# ywlC, Threonylcarbamoyl-AMP synthase, Bacillus subtilis [P39153]

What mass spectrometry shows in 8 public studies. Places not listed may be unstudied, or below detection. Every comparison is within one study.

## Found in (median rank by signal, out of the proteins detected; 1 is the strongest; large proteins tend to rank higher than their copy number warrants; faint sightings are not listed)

* spores and germinating cells	no. 570 of 1500 (1 study)
* pellicle biofilm	no. 970 of 2500 (1 study)
* cultured cells	no. 940 of 1700 (5 studies, 750 to 1100)
* spores	no. 850 of 1300 (1 study)

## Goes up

* 60 min at 54 °C vs before heat shock, wild type [Bacillus subtilis cultures grown in LB medium at 37 °C]: 1.9-fold (n=3)